## Stau2 – Double-stranded RNA-binding protein Staufen homolog 2 in Mus musculus

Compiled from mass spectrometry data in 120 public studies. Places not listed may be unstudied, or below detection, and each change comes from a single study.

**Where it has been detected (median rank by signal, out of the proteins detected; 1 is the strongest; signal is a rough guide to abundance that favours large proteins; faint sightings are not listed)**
- posterior presomitic mesoderm; no. 220 of 7400 (1 study)
- anterior presomitic mesoderm; no. 280 of 7500 (1 study)
- somites; no. 300 of 7500 (1 study)
- mini-oocytes; no. 1400 of 6000 (1 study)
- cortical neurons; no. 1300 of 5200 (6 studies, 510 to 2600)
- forebrain excitatory neurons; no. 1400 of 4700 (1 study)
- full-grown oocytes; no. 1400 of 4200 (1 study)
- cortical neurons (Mus musculus with West Nile virus); no. 1600 of 4800 (1 study)
- gastruloids; no. 1700 of 4400 (1 study)
- Neuro-2a cells; no. 2500 of 7200 (2 studies, 490 to 4500)
- embryo head; no. 2600 of 7400 (1 study)
- brown adipose tissue; no. 2500 of 6600 (2 studies, 2400 to 2600)
- spermatocytes; no. 2700 of 7000 (1 study)
- subcutaneous adipose tissue; no. 3100 of 8700 (1 study)
- visceral adipose tissue; no. 3100 of 8700 (1 study)
- heart; no. 2400 of 4800 (5 studies, 1900 to 3200)
- heart left ventricle; no. 2500 of 5000 (3 studies, 2300 to 2700)
- hippocampal CA pyramidal cell layer; no. 2100 of 3800 (1 study)
- MH22a cells; no. 2800 of 6300 (1 study)
- brain; no. 3000 of 6900 (12 studies, middle half 2500 to 3400)
- primary neurons; no. 3500 of 9200 (1 study)
- skeletal muscle; no. 2100 of 3200 (1 study)
- neocortex; no. 2700 of 5100 (1 study)
- spermatogonia; no. 2500 of 4600 (1 study)
- hippocampal neurons; no. 3200 of 7300 (2 studies, 2600 to 3800)
- brainstem; no. 2200 of 3300 (1 study)
- embryonic fibroblasts; no. 3200 of 6800 (5 studies, 2300 to 4400)
- podocytes; no. 3300 of 7400 (1 study)
- prefrontal cortex; no. 3100 of 6300 (2 studies, 2500 to 3600)
- cerebral cortex; no. 3200 of 6500 (8 studies, middle half 2200 to 3700)
- dorsal root ganglion; no. 3500 of 7900 (3 studies, 3400 to 3800)
- spinal cord; no. 3300 of 6900 (1 study)
- soleus muscle; no. 2900 of 5000 (3 studies, 2600 to 3300)
- left ventricle; no. 2900 of 4900 (1 study)
- pancreatic cancer cells; no. 3500 of 7100 (1 study)
- kidney; no. 4300 of 11000 (1 study)
- mIMCD-3 cells; no. 3000 of 5100 (2 studies, 2700 to 3300)
- hippocampus; no. 3300 of 6300 (8 studies, middle half 2700 to 3900)
- retina; no. 3000 of 5100 (2 studies, 2300 to 3700)
- right ventricle; no. 3200 of 5100 (1 study)
- striatum; no. 4000 of 7800 (3 studies, 3100 to 4900)
- spinal cord stem cell cultures; no. 3200 of 4900 (1 study)
- spinal cord neural stem cells; no. 3300 of 5400 (1 study)
- NIH-3T3 cells; no. 3500 of 5700 (1 study)
- liver; no. 3600 of 6000 (3 studies, 3300 to 4800)
- BV-2 cells; no. 4000 of 7100 (2 studies, 3000 to 5000)
- NSC-34 cells; no. 3800 of 6300 (1 study)
- neuroblastoma tumor; no. 4400 of 8200 (2 studies, 4100 to 4600)
- C2C12 cells; no. 3800 of 6100 (2 studies, 3100 to 4500)
- diaphragm; no. 3900 of 6100 (1 study)
- LM3 cells; no. 3900 of 5800 (1 study)
- thalamus; no. 4800 of 8800 (1 study)
- colon epithelial cells; no. 4600 of 7700 (1 study)
- pancreas; no. 4700 of 7400 (2 studies, 4200 to 5100)
- fibroblasts; no. 5300 of 7900 (1 study)
- colon; no. 6400 of 9400 (2 studies, 5900 to 6900)

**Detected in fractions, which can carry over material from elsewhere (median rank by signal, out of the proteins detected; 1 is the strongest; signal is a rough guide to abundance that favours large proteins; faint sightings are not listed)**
- neocortex, polysomes; no. 350 of 2000 (1 study)
- hippocampus, synaptosomes; no. 900 of 3000 (1 study)
- heart left ventricle, soluble fraction; no. 1400 of 5500 (1 study)

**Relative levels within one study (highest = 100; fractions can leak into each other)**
- left ventricle 100, right ventricle 77, left atrium 42, right atrium 29
- brain 100, kidney 57, liver 45
- fractions of neural stem cells: cytosol 100, whole 58, nucleus 37

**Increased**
- primary B cells from mouse lymph nodes, activated in culture; LPS + IL-4 stimulation vs naive: quantified only in LPS + IL-4 (n=3)
- primary B cells from mouse lymph nodes; activated vs naive: quantified only in Activated control (n=3)
- CD19+ B cells sorted from lymph nodes of adult C57BL/6 mice; LPS and IL-4 (24 h) vs naive: quantified only in LPS + IL-4 (n=3)
- B cells purified from lymph nodes of adult C57BL/6 mice; anti-CD40 + IL-4 (40 h) vs naive: quantified only in CD40 + IL-4 (n=3)
- B cells purified from lymph nodes of adult C57BL/6 mice; anti-IgM + anti-CD40 + IL-4 (40 h) vs naive: quantified only in IgM + CD40 + IL-4 (n=3)
- B cells purified from lymph nodes of adult C57BL/6 mice; anti-IgM + IL-4 (40 h) vs naive: quantified only in IgM + IL-4 (n=3)
- primary CD4+ T cells from mice transduced with a Foxk1 vector vs primary CD4+ T cells from mice transduced with an empty vector; FOXK1 overexpression vs empty vector, both activated with CD3/CD28 for 24 h: 1.7× (n=4)
- primary CD4+ T cells from mice transduced with a Foxk1 vector vs primary CD4+ T cells from mice transduced with an empty vector; FOXK1 overexpression vs empty vector, both activated with CD3/CD28 for 48 h: 2× (n=4)
- decellularized extracellular matrix of colon from mice; DSS colitis day 10 vs healthy: 3.7× (n=5)
- decellularized extracellular matrix of colon from mice; DSS colitis day 38 vs healthy: 11× (n=5)
- decellularized extracellular matrix of colon from mice; DSS colitis day 80 vs healthy: 5.7× (n=5)
- mouse embryonic stem cell-derived gastruloids; 120 h vs 0 h: quantified only in 120 h (n=3)
- neocortex lysate of CD-1 mice; E15.5 vs E14: 1.6× (n=3)
- oocytes isolated from mouse ovaries; postnatal day 5 vs day 2: 1.8× (n=6)

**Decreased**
- brain of C57BL/6J mice; 4 weeks vs 1 week of age: 3.1× (n=9)
- mouse embryonic fibroblasts and early iPSC colonies during reprogramming with Yamanaka factors; CYLD-deficient vs wild-type, day 3 of reprogramming: 1.6× (n=3)
- mouse embryonic fibroblasts and early iPSC colonies during reprogramming with Yamanaka factors; day 3 vs day 0 of reprogramming, wild-type: 1.8× (n=3)
- mouse embryonic fibroblasts and early iPSC colonies during reprogramming with Yamanaka factors; day 3 vs day 0 of reprogramming, CYLD-deficient: 1.6× (n=3)
- immortalized bone-marrow-derived macrophages from mice; Pam3CSK4 priming then transfected lipid IVa vs untreated: quantified only in Untreated (n=3)
- mouse oocytes and preimplantation embryos; late 1-cell embryo vs MII oocyte: 2.6× (n=3)
- mouse embryonic fibroblast (MEF) cells; osmotic stress (sucrose 450 mosm/L, 24 h) vs control medium, both mock transfected: 4.5× (n=5)
- mouse embryonic fibroblast (MEF) cells; osmotic stress (sucrose 450 mosm/L, 24 h) vs control medium, both Bpgm knockdown: 4.6× (n=5)
- allograft tumors of mouse melanoma cells grown in C57BL/6 mice; Ndufs4 knockout vs non-targeting control: 1.3× (n=4)
- oocytes isolated from mouse ovaries; postnatal day 15 vs day 10: 1.9× (n=6)
- sorted male germ cells from mouse testis; zygotene vs leptotene spermatocytes: 2.4× (n=3)
- sorted male germ cells from mouse testis; early pachytene vs zygotene spermatocytes: 1.8× (n=3)

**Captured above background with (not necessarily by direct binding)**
- RNA-bound peptides from brain cells of 12-week-old wild-type and R6/2 Huntington's disease model mice; UV cross-linked vs non-cross-linked, R6/2 model: quantified only in HD UV (n=5)
- immunoprecipitates from brain hemispheres of newborn (P0) mice; anti-MYT1L pull-down vs IgG control, in heterozygous Myt1l mutant mice: 2.5× (n=3)
- affinity pull-downs from cultured mouse cells; FUS pull-down vs control pull-down: 13× (n=4)
- streptavidin pull-downs of BirA*-fusion proximity labeling in mouse embryonic fibroblasts (MEFs); BirA*-Roquin-1 pull-down vs BirA* alone: 41× (n=4)
- co-immunoprecipitations from mouse N2A cells expressing HA-tagged human SFPQ variants or empty vector; wild-type SFPQ pull-down vs empty vector: 4.1× (n=4)
- co-immunoprecipitations from mouse N2A cells expressing HA-tagged human SFPQ variants or empty vector; altSFPQ pull-down vs empty vector: 4.7× (n=4)
- co-immunoprecipitations from mouse N2A cells expressing HA-tagged human SFPQ variants or empty vector; NLS-truncated SFPQ pull-down vs empty vector: 4.4× (n=4)
- co-immunoprecipitations from mouse N2A cells expressing HA-tagged human SFPQ variants or empty vector; wild-type SFPQ pull-down vs empty vector, both under oxidative stress: 2.9× (n=4); this study has 2 more such comparisons
- streptavidin pull-downs of biotinylated proteins from mouse RAW264.7 macrophage cells expressing TurboID; TurboID-TTP pull-down vs TurboID alone, both after epoxomicin for 4 h: 2.2× (n=3)
- streptavidin pull-downs from somatosensory cortex of Sim1-Cre mice (layer 5 PT neurons); PSD-targeted TurboID vs no TurboID: quantified only in Sim1 PSD (n=2)

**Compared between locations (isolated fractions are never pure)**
- Mus musculus; cerebellum vs frontal cortex: 1.8× lower (n=8)
- Mus musculus; kidney vs brain: 1.8× lower (n=2)
- heart tissue of mice; left atrium vs left ventricle: 2.1× lower (n=3)
- Mus musculus; liver vs brain: 2.3× lower (n=2)
- mouse neural stem cells; nucleus vs cytosol: 2.7× lower (n=4)
- heart tissue of mice; right atrium vs right ventricle: 2.4× lower (n=3)

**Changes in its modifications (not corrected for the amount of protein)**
- S486 phosphorylation (Q8CJ67): mouse Ba/F3 pro-B cells expressing JAK2; JAK2 V617F vs wild-type JAK2, both untreated: 3.2× higher (n=4)
- S486 phosphorylation (Q8CJ67): mouse Ba/F3 pro-B cells expressing JAK2 V617F; Ybx1 shRNA knockdown vs non-targeting shRNA: 1.9× higher (n=4)
- S489 phosphorylation (Q8CJ67): mouse Ba/F3 pro-B cells expressing JAK2 V617F; MEK inhibitor vs DMSO: quantified only in MEK inhibitor (n=4)
- S489 phosphorylation (Q8CJ67): mouse embryonic stem cells (E14TG2a) differentiated towards epiblast-like cells; 5 min of epiblast-like cell induction vs untreated: 7× higher (n=4)
- S489 phosphorylation (Q8CJ67): mouse embryonic stem cells (E14TG2a) differentiated towards epiblast-like cells; 30 min of epiblast-like cell induction vs untreated: 7.6× higher (n=4)
- S489 phosphorylation (Q8CJ67): quiescent primary lung fibroblasts from mice, grown to confluence in culture; 32 °C vs 37 °C, both in 350 mOsm/l medium: 1.4× lower (n=2)